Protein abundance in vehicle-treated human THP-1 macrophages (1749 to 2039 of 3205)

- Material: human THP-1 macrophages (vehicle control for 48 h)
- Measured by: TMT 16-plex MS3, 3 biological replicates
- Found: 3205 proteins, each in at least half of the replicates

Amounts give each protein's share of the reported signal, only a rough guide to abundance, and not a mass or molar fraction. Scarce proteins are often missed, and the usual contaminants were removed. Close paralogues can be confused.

PEPD: 89 ppm; EIF2B2: 88 ppm; GPS1: 88 ppm; RPS14: 88 ppm; GOLGA2: 88 ppm; OSGEP: 88 ppm; MAPKAPK2: 88 ppm; ZNF207: 88 ppm; COX6B1: 88 ppm; MARCKSL1: 88 ppm; MAIP1: 88 ppm; STAT5B: 88 ppm; TRMT1L: 87 ppm; PSTPIP1: 87 ppm.
ARL6IP1: 87 ppm; TBK1: 87 ppm; GNA13: 87 ppm; TTLL12: 87 ppm; NRP1: 87 ppm; GPX4: 87 ppm; C11orf68: 87 ppm; DRG1: 86 ppm; TOR1A: 86 ppm; U2AF1: 86 ppm; HACD3: 86 ppm; RELCH: 86 ppm; GOLGA3: 86 ppm; CSNK2B: 86 ppm.
PIP4K2C: 86 ppm; USP10: 86 ppm; CALCOCO1: 85 ppm; MGLL: 85 ppm; TFG: 85 ppm; RABL3: 85 ppm; MYG1: 85 ppm; RAB32: 85 ppm; PSMB9: 85 ppm; GATM: 85 ppm; KCTD12: 85 ppm; ACOT7: 84 ppm; OS9: 84 ppm; MRPS22: 84 ppm.
PRDX4: 84 ppm; ANO6: 84 ppm; ISCU: 84 ppm; NUMA1: 84 ppm; FAM162A: 84 ppm; APIP: 84 ppm; GGA3: 84 ppm; PPP4R1: 83 ppm; MAN1A1: 83 ppm; HSPA14: 83 ppm; PPP1R14B: 83 ppm; RCN2: 83 ppm; BTK: 83 ppm; NDUFA9: 83 ppm.
AP2S1: 83 ppm; RAP1A: 83 ppm; TIMM50: 82 ppm; URM1: 82 ppm; HMBS: 82 ppm; AAGAB: 82 ppm; SP100: 82 ppm; TMA7: 82 ppm; RPS28: 82 ppm; TXLNA: 82 ppm; GADD45GIP1: 81 ppm; STAU1: 81 ppm; VPS45: 81 ppm; MTCH2: 81 ppm.
MICOS13: 81 ppm; VPS4A: 81 ppm; TAB1: 81 ppm; SDC2: 81 ppm; PYM1: 81 ppm; SELENOH: 81 ppm; DUT: 81 ppm; HMGB2: 81 ppm; OGA: 81 ppm; NPL: 81 ppm; TIMP1: 81 ppm; GNL3: 80 ppm; RPS27: 80 ppm; ARF5: 80 ppm.
NSUN2: 80 ppm; TBCB: 80 ppm; HDAC1: 80 ppm; VPS39: 80 ppm; NSFL1C: 79 ppm; UBFD1: 79 ppm; TMPO: 79 ppm; SNRPA1: 79 ppm; CHCHD4: 79 ppm; DR1: 79 ppm; KDM1A: 79 ppm; SDHA: 79 ppm; OAS3: 79 ppm; SCFD1: 79 ppm.
XIRP1: 79 ppm; SLC1A5: 78 ppm; STX5: 78 ppm; CDC123: 78 ppm; TRAPPC8: 78 ppm; ARSB: 78 ppm; FEN1: 78 ppm; UBAC1: 78 ppm; RABGAP1L: 78 ppm; SAFB2: 77 ppm; LNPEP: 77 ppm; MTREX: 77 ppm; SLC12A4: 77 ppm; GOLT1B: 77 ppm.
FERMT2: 77 ppm; FHOD1: 77 ppm; NUP54: 77 ppm; DTYMK: 77 ppm; FPGT: 77 ppm; FAM114A1: 77 ppm; ATP5F1D: 77 ppm; CLPP: 77 ppm; NAA25: 77 ppm; EVI2B: 76 ppm; VKORC1: 76 ppm; MRPL20: 76 ppm; CHMP4B: 76 ppm; SFXN1: 76 ppm.
BSG: 76 ppm; PHLDA1: 76 ppm; CTTN: 76 ppm; ABHD10: 76 ppm; ARHGEF7: 76 ppm; QKI: 76 ppm; PRPF38B: 76 ppm; DPAGT1: 75 ppm; RPS20: 75 ppm; RNMT: 75 ppm; DDAH2: 75 ppm; SF3B6: 75 ppm; NDUFA6: 75 ppm; HSP90AB4P: 75 ppm.
GTF3C4: 75 ppm; TERF2IP: 75 ppm; DCK: 75 ppm; NUP93: 75 ppm; B2M: 75 ppm; UBE4B: 75 ppm; PSMD10: 75 ppm; FNDC3A: 74 ppm; CDC73: 74 ppm; PIK3C3: 74 ppm; GATD3B: 74 ppm; KANK2: 74 ppm; PPP3CA: 74 ppm; SRI: 74 ppm.
PPIL3: 74 ppm; SEL1L: 73 ppm; PNPLA6: 73 ppm; NCK2: 73 ppm; PTGR2: 73 ppm; GBA1: 73 ppm; UBE3A: 73 ppm; MRPL39: 73 ppm; NIPSNAP3A: 73 ppm; RAB5A: 73 ppm; CTSA: 73 ppm; TCIRG1: 73 ppm; IQGAP2: 73 ppm; TBC1D15: 72 ppm.
BRIX1: 72 ppm; BTF3: 72 ppm; NDUFB11: 72 ppm; SDSL: 72 ppm; SYK: 72 ppm; GPSM3: 72 ppm; VPS26A: 72 ppm; SRM: 72 ppm; LSM2: 72 ppm; CLIC5: 72 ppm; CSNK1A1: 72 ppm; NPTN: 72 ppm; HMGN1: 72 ppm; GMIP: 72 ppm.
GYS1: 71 ppm; MTA1: 71 ppm; CHIT1: 71 ppm; MOB3A: 71 ppm; ERO1B: 71 ppm; REPS1: 71 ppm; UMPS: 71 ppm; NXF1: 71 ppm; SNTB1: 71 ppm; SYNJ2: 71 ppm; EWSR1: 71 ppm; SDF4: 71 ppm; ITPR1: 70 ppm; COPG2: 70 ppm.
NCLN: 70 ppm; CCL5: 70 ppm; SF3A2: 70 ppm; SPG7: 70 ppm; PTMA: 70 ppm; VTA1: 70 ppm; RASAL2: 70 ppm; SEC24A: 70 ppm; COX6C: 69 ppm; RPL37: 69 ppm; GSDME: 69 ppm; SNRPC: 69 ppm; MIX23: 69 ppm; STK39: 69 ppm.
CHD2: 69 ppm; SIN3A: 69 ppm; C11orf54: 69 ppm; FOCAD: 69 ppm; RAE1: 69 ppm; CCDC88A: 69 ppm; ANKRD44: 69 ppm; STT3B: 69 ppm; DHX30: 69 ppm; NUP107: 68 ppm; Q6ZSR9 (Uncharacterized protein FLJ45252): 68 ppm; ABRAXAS2: 68 ppm; UBQLN2: 68 ppm; GPR89B: 68 ppm.
CHM: 68 ppm; METAP2: 68 ppm; FNDC3B: 68 ppm; ALDH1L2: 68 ppm; CIAO1: 68 ppm; KCNN4: 68 ppm; ALG5: 68 ppm; ACSS2: 68 ppm; BUD31: 67 ppm; ARFGEF2: 67 ppm; L2HGDH: 67 ppm; LSM1: 67 ppm; ARFGAP1: 67 ppm; NUP205: 67 ppm.
TSNAX: 67 ppm; SMC1A: 67 ppm; MRPS30: 67 ppm; BTF3L4: 67 ppm; FUBP3: 67 ppm; GSDMD: 67 ppm; OPLAH: 67 ppm; STAM2: 67 ppm; PIK3R4: 67 ppm; SNX32: 66 ppm; ATP5MF: 66 ppm; TXNRD2: 66 ppm; NIT1: 66 ppm; STK26: 66 ppm.
CPEB2: 66 ppm; NHP2: 66 ppm; ITM2B: 66 ppm; PCNA: 66 ppm; PPIG: 66 ppm; GUK1: 66 ppm; SMNDC1: 66 ppm; CLIP2: 66 ppm; ILVBL: 66 ppm; APMAP: 66 ppm; RENBP: 65 ppm; CLINT1: 65 ppm; DDX3Y: 65 ppm; STX7: 65 ppm.
SLC25A20: 65 ppm; M6PR: 65 ppm; VPS36: 64 ppm; ZC3H4: 64 ppm; TMEM205: 64 ppm; COPS8: 64 ppm; PITRM1: 64 ppm; FAM98A: 64 ppm; RPL8: 64 ppm; GMPPA: 64 ppm; CLPTM1: 63 ppm; SSR4: 63 ppm; CFAP20: 63 ppm; TGFBI: 63 ppm.
GALK1: 63 ppm; COPS3: 63 ppm; SELENON: 63 ppm; POFUT1: 63 ppm; TIMM10: 63 ppm; CCDC93: 63 ppm; MAPK9: 63 ppm; TBRG4: 63 ppm; MVD: 63 ppm; ACOT1: 62 ppm; MSH2: 62 ppm.